**Neurospora crassa Stomatin family protein (NCU05633)**

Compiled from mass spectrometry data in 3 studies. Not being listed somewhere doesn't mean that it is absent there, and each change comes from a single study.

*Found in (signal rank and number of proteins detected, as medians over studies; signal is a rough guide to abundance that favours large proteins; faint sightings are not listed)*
  conidia; no. 430 of 3600 (1 study)
  mycelium; no. 760 of 3600 (1 study)
  cultured cells; no. 890 of 3200 (2 studies, 710 to 1100)